# Rattus norvegicus Galnt6, Polypeptide N-acetylgalactosaminyltransferase [D4A864]

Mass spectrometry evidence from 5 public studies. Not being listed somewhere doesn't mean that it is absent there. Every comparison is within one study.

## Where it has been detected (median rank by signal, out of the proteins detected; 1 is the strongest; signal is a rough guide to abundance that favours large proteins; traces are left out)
• cultured neuronal cells [no. 1100 of 6300 (1 study)]
• PC12 cells [no. 1900 of 3600 (1 study)]
• submandibular gland [no. 2200 of 4700 (1 study)]

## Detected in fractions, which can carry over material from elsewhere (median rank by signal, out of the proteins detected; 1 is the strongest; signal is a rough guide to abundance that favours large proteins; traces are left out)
• cultured neuronal cells, culture medium [no. 190 of 2900 (1 study)]

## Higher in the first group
• NHE6 knockout vs wild type — hippocampus of 8.5-month-old male rats — 1.8x (n=7)
• 24 h after oleic acid vs before treatment — lung tissue of rats — 2.2x (n=3)